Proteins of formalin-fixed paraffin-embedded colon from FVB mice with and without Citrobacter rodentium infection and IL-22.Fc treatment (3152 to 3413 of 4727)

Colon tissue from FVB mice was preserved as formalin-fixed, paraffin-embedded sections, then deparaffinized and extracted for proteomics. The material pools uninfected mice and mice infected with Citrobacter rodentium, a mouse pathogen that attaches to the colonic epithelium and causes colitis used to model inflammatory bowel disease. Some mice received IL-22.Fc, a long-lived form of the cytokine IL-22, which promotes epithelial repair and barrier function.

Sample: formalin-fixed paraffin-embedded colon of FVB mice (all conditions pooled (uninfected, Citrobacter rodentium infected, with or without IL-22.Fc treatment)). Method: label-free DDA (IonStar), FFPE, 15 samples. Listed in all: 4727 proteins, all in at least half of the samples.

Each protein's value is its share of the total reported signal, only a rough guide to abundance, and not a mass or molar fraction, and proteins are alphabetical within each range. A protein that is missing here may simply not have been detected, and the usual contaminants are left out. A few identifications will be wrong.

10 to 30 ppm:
Acbd3, Golgi resident protein GCP60
Alox15, Polyunsaturated fatty acid lipoxygenase ALOX15
Ampd2, AMP deaminase 2
Atox1, Copper transport protein ATOX1
Bles03, UPF0696 protein C11orf68 homolog
Bola2, BolA-like protein 2
Ceacam2, Cell adhesion molecule CEACAM2
Celf2, CUGBP Elav-like family member 2
Cnn3, Calponin-3
Cops6, COP9 signalosome complex subunit 6
Coro7, Coronin-7
Cpne2, Copine-2
Ctse, Cathepsin E
Cyb5r1, NADH-cytochrome b5 reductase 1
Dock5, Dedicator of cytokinesis protein 5
Dpp7, Dipeptidyl peptidase 2
Ecm1, Extracellular matrix protein 1
Elapor1, Endosome/lysosome-associated apoptosis and autophagy regulator 1
Exosc10, Exosome complex component 10
Fdxr, NADPH:adrenodoxin oxidoreductase, mitochondrial
Fkbp9, Peptidyl-prolyl cis-trans isomerase FKBP9
Ftsj3, pre-rRNA 2'-O-ribose RNA methyltransferase FTSJ3
Gng5, Guanine nucleotide-binding protein G(I)/G(S)/G(O) subunit gamma-5
Gosr2, Golgi SNAP receptor complex member 2
Grin2a, Glutamate receptor ionotropic, NMDA 2A
Gys1, Glycogen [starch] synthase, muscle
Hexim1, Protein HEXIM1
Ilkap, Integrin-linked kinase-associated serine/threonine phosphatase 2C
Itga7, Integrin alpha-7
Kif4, Chromosome-associated kinesin KIF4
Limk2, LIM domain kinase 2
Man1a2, Mannosyl-oligosaccharide 1,2-alpha-mannosidase IB
Mipep, Mitochondrial intermediate peptidase
Mrps2, Small ribosomal subunit protein uS2m
Mtnd1, NADH-ubiquinone oxidoreductase chain 1
Naip2, Baculoviral IAP repeat-containing protein 1b
Nfu1, NFU1 iron-sulfur cluster scaffold homolog, mitochondrial
Oxsm, 3-oxoacyl-[acyl-carrier-protein] synthase, mitochondrial
Pbrm1, Protein polybromo-1
Ppp1r21, Protein phosphatase 1 regulatory subunit 21
Ppp6r1, Serine/threonine-protein phosphatase 6 regulatory subunit 1
Pym1, Partner of Y14 and mago
Rab4b, Ras-related protein Rab-4B
Rbpms, RNA-binding protein with multiple splicing
Rufy1, RUN and FYVE domain-containing protein 1
Saa1, Serum amyloid A-1 protein
Scarb2, Lysosome membrane protein 2
Scrib, Protein scribble homolog
Slc25a17, Peroxisomal membrane protein PMP34
Slc4a10, Sodium-driven chloride bicarbonate exchanger
Sntg2, Gamma-2-syntrophin
Snx27, Sorting nexin-27
Tkfc, Triokinase/FMN cyclase
Ubxn1, UBX domain-containing protein 1
Wdfy1, WD repeat and FYVE domain-containing protein 1
Xrcc6, X-ray repair cross-complementing protein 6

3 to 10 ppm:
Aaas, Aladin
Abcb8, Mitochondrial potassium channel ATP-binding subunit
Acap2, Arf-GAP with coiled-coil, ANK repeat and PH domain-containing protein 2
Acot13, Acyl-coenzyme A thioesterase 13
Acp2, Lysosomal acid phosphatase
Acyp1, Acylphosphatase-1
Adam17, Disintegrin and metalloproteinase domain-containing protein 17
Ago3, Protein argonaute-3
Aip, AH receptor-interacting protein
Aldh3b1, Aldehyde dehydrogenase family 3 member B1
Anapc2, Anaphase-promoting complex subunit 2
Ap3s1, AP-3 complex subunit sigma-1
App, Amyloid-beta precursor protein
Arl2, ADP-ribosylation factor-like protein 2
Arsb, Arylsulfatase B
Atl1, Atlastin-1
Atp5f1d, ATP synthase F(1) complex subunit delta, mitochondrial
Atp6v1g1, V-type proton ATPase subunit G 1
Atp6v1h, V-type proton ATPase subunit H
C2cd2l, Phospholipid transfer protein C2CD2L
Cc2d1b, Coiled-coil and C2 domain-containing protein 1B
Ccdc50, Coiled-coil domain-containing protein 50
Ccdc51, Mitochondrial potassium channel
Ccdc85c, Coiled-coil domain-containing protein 85C
Cdca8, Borealin
Ces2a, Pyrethroid hydrolase Ces2a
Cfdp1, Craniofacial development protein 1
Commd10, COMM domain-containing protein 10
Cpsf7, Cleavage and polyadenylation specificity factor subunit 7
Crmp1, Dihydropyrimidinase-related protein 1
Cwf19l1, CWF19-like protein 1
Cyrib, CYFIP-related Rac1 interactor B
Cystm1, Cysteine-rich and transmembrane domain-containing protein 1
Dcaf7, DDB1- and CUL4-associated factor 7
Ddx41, Probable ATP-dependent RNA helicase DDX41
Ddx50, ATP-dependent RNA helicase DDX50
Dhrs7b, Dehydrogenase/reductase SDR family member 7B
Dhx30, ATP-dependent RNA helicase DHX30
Dmkn, Dermokine
Dpy30, Protein dpy-30 homolog
Drap1, Dr1-associated corepressor
Egfr, Epidermal growth factor receptor
Eif2ak2, Interferon-induced, double-stranded RNA-activated protein kinase
Eif6, Eukaryotic translation initiation factor 6
Emc3, ER membrane protein complex subunit 3
Endog, Endonuclease G, mitochondrial
Epb41, Protein 4.1
Epb41l4b, Band 4.1-like protein 4B
F11r, Junctional adhesion molecule A
Fam3b, Protein FAM3B
Far2, Fatty acyl-CoA reductase 2
Fat2, Protocadherin Fat 2
Fau, Ubiquitin-like FUBI-ribosomal protein eS30 fusion protein
Fbn2, Fibrillin-2
Fbxo6, F-box only protein 6
Fcer1g, High affinity immunoglobulin epsilon receptor subunit gamma
Fis1, Mitochondrial fission 1 protein
Fkbp2, Peptidyl-prolyl cis-trans isomerase FKBP2
Fn3krp, Ketosamine-3-kinase
Fnbp1, Formin-binding protein 1
Fut8, Alpha-(1,6)-fucosyltransferase
Fyttd1, UAP56-interacting factor
Gabarapl1, Gamma-aminobutyric acid receptor-associated protein-like 1
Galnt10, Polypeptide N-acetylgalactosaminyltransferase 10
Galnt3, Polypeptide N-acetylgalactosaminyltransferase 3
Gcdh, Glutaryl-CoA dehydrogenase, mitochondrial
Ggact, Gamma-glutamylaminecyclotransferase
Gimap4, GTPase IMAP family member 4
Gk2, Glycerol kinase 2
Gla, Alpha-galactosidase A
Golga3, Golgin subfamily A member 3
Golph3, Golgi phosphoprotein 3
Gpc4, Glypican-4
Gpkow, G-patch domain and KOW motifs-containing protein
Gpt, Alanine aminotransferase 1
Hacl1, 2-hydroxyacyl-CoA lyase 1
Hebp1, Heme-binding protein 1
Herc4, Probable E3 ubiquitin-protein ligase HERC4
Hip1, Huntingtin-interacting protein 1
Hspa12b, Heat shock 70 kDa protein 12B
Htra2, Serine protease HTRA2, mitochondrial
Hyi, Putative hydroxypyruvate isomerase
Iap, IgE-binding protein
Ints3, Integrator complex subunit 3
Irag1, Inositol 1,4,5-triphosphate receptor associated 1
Itga2, Integrin alpha-2
Itih3, Inter-alpha-trypsin inhibitor heavy chain H3
Ivns1abp, Influenza virus NS1A-binding protein homolog
L2hgdh, L-2-hydroxyglutarate dehydrogenase, mitochondrial
Lars2, Probable leucine--tRNA ligase, mitochondrial
Ldah, Lipid droplet-associated hydrolase
Ldhd, Probable D-lactate dehydrogenase, mitochondrial
Lipe, Hormone-sensitive lipase
Lpar1, Lysophosphatidic acid receptor 1
Lpcat2, Lysophosphatidylcholine acyltransferase 2
Lrrfip1, Leucine-rich repeat flightless-interacting protein 1
Luc7l, Putative RNA-binding protein Luc7-like 1
Lxn, Latexin
Ly75, Lymphocyte antigen 75
Lypla2, Acyl-protein thioesterase 2
M6pr, Cation-dependent mannose-6-phosphate receptor
Man2b1, Lysosomal alpha-mannosidase
Map1b, Microtubule-associated protein 1B
Mapre2, Microtubule-associated protein RP/EB family member 2
Mapt, Microtubule-associated protein tau
Mettl16, RNA N(6)-adenosine-methyltransferase METTL16
Micu1, Calcium uptake protein 1, mitochondrial
Micu2, Calcium uptake protein 2, mitochondrial
Mon2, Protein MON2 homolog
Mrps30, Large ribosomal subunit protein mL65
Mtif2, Translation initiation factor IF-2, mitochondrial
Mvd, Diphosphomevalonate decarboxylase
Myo9b, Unconventional myosin-IXb
Ndufa3, NADH dehydrogenase [ubiquinone] 1 alpha subcomplex subunit 3
Ndufaf4, NADH dehydrogenase [ubiquinone] 1 alpha subcomplex assembly factor 4
Nek9, Serine/threonine-protein kinase Nek9
Nfia, Nuclear factor 1 A-type
Nhlrc3, NHL repeat-containing protein 3
Nhp2, H/ACA ribonucleoprotein complex subunit 2
Nip7, 60S ribosome subunit biogenesis protein NIP7 homolog
Nipsnap1, Protein NipSnap homolog 1
Nisch, Nischarin
Nme3, Nucleoside diphosphate kinase 3
Nmt2, Glycylpeptide N-tetradecanoyltransferase 2
Noc4l, Nucleolar complex protein 4 homolog
Nol9, Polynucleotide 5'-hydroxyl-kinase NOL9
Nox1, NADPH oxidase 1
Nsd2, Histone-lysine N-methyltransferase NSD2
Nudt2, Bis(5'-nucleosyl)-tetraphosphatase [asymmetrical]
Pak4, Serine/threonine-protein kinase PAK 4
Pakap, PALM2-AKAP2 fusion protein
Papola, Poly(A) polymerase alpha
Pcid2, PCI domain-containing protein 2
Pcyt1b, Choline-phosphate cytidylyltransferase B
Plcl2, Inactive phospholipase C-like protein 2
Pola1, DNA polymerase alpha catalytic subunit
Pom121, Nuclear envelope pore membrane protein POM 121
Ppp1r14a, Protein phosphatase 1 regulatory subunit 14A
Ppt1, Palmitoyl-protein thioesterase 1
Prtn3, Myeloblastin
Psmg4, Proteasome assembly chaperone 4
Ptk6, Protein-tyrosine kinase 6
Pum3, Pumilio homolog 3
Q9D937, Uncharacterized protein C11orf98 homolog
Rai14, Ankycorbin
Ralgapb, Ral GTPase-activating protein subunit beta
Rap2c, Ras-related protein Rap-2c
Rars2, Probable arginine--tRNA ligase, mitochondrial
Rbm27, RNA-binding protein 27
Rbm34, RNA-binding protein 34
Reg4, Regenerating islet-derived protein 4
Rela, Transcription factor p65
Rep15, Rab15 effector protein
Ripk1, Receptor-interacting serine/threonine-protein kinase 1
Rpap3, RNA polymerase II-associated protein 3
Rpl7l1, Large ribosomal subunit protein uL30-like 1
Rragb, Ras-related GTP-binding protein B
RtcA, RNA 3'-terminal phosphate cyclase
Samd9l, Sterile alpha motif domain-containing protein 9-like
Scly, Selenocysteine lyase
Selenof, Selenoprotein F
Serpina3n, Serine protease inhibitor A3N
Serpinf2, Alpha-2-antiplasmin
Sfxn1, Sideroflexin-1
Sgcd, Delta-sarcoglycan
Sh3glb2, Endophilin-B2
Sh3kbp1, SH3 domain-containing kinase-binding protein 1
Slc27a4, Long-chain fatty acid transport protein 4
Snx7, Sorting nexin-7
Sorl1, Sortilin-related receptor
Sparc, SPARC
Srsf9, Serine/arginine-rich splicing factor 9
Ssh3, Protein phosphatase Slingshot homolog 3
Stambp, STAM-binding protein
Stfa3, Stefin-3
Stk25, Serine/threonine-protein kinase 25
Supt4h1b, Transcription elongation factor SPT4-B
Taco1, Translational activator of cytochrome c oxidase 1
Taok2, Serine/threonine-protein kinase TAO2
Taok3, Serine/threonine-protein kinase TAO3
Tbca, Tubulin-specific chaperone A
Thoc2, THO complex subunit 2
Tmbim6, Bax inhibitor 1
Tmem70, Transmembrane protein 70, mitochondrial
Tmsb4x, Thymosin beta-4
Tmt1b, Thiol S-methyltransferase TMT1B
Tollip, Toll-interacting protein
Tor1aip2, Torsin-1A-interacting protein 2
Trim32, E3 ubiquitin-protein ligase TRIM32
Trip6, Thyroid receptor-interacting protein 6
Trnt1, CCA tRNA nucleotidyltransferase 1, mitochondrial
Tsg101, Tumor susceptibility gene 101 protein
Tspan15, Tetraspanin-15
Ttc9c, Tetratricopeptide repeat protein 9C
Tyw1, S-adenosyl-L-methionine-dependent tRNA 4-demethylwyosine synthase TYW1
Uba5, Ubiquitin-like modifier-activating enzyme 5
Uck2, Uridine-cytidine kinase 2
Ush2A, Usherin
Vps33a, Vacuolar protein sorting-associated protein 33A
Vps50, Syndetin
Vrk1, Serine/threonine-protein kinase VRK1
Vrk3, Serine/threonine-protein kinase VRK3
Wdr11, WD repeat-containing protein 11
Wdr48, WD repeat-containing protein 48
Ythdc1, YTH domain-containing protein 1
Zc3h18, Zinc finger CCCH domain-containing protein 18